**csrA Translational regulator CsrA in Pseudomonas aeruginosa**

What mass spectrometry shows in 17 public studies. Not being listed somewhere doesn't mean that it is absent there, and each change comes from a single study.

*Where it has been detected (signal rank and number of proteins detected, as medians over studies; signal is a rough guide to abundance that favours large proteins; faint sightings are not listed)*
cultured cells  no. 730 of 2800 (13 studies, middle half 520 to 910)
cultured cells (Pseudomonas aeruginosa with Pseudomonas phage phiKZ)  no. 760 of 3000 (2 studies, 710 to 820)
intracellular in epithelial cells (Pseudomonas aeruginosa with Homo sapiens)  no. 1300 of 4200 (1 study)

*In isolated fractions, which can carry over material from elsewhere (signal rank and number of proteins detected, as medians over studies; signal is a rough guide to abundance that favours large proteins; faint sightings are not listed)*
cultured cells, membranes  no. 120 of 3600 (1 study)
cultured cells, soluble fraction  no. 180 of 2200 (1 study)

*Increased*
10 µM D3 vs DMSO, in Pseudomonas aeruginosa PAO1 cells: 2.8x (n=4)

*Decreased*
nutrient-replete growth vs 48 h nitrogen starvation, in Pseudomonas aeruginosa UCBPP-PA14 cells in MOPS minimal medium: 2.5x (n=4)

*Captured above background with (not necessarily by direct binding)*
DXPS-ABP 1 adduct pull-down vs biotin control, in pull-downs from Pseudomonas aeruginosa PAO1 lysate with immobilized DXPS-ABP 1 adducts: 2.3x (n=3, technical repeats)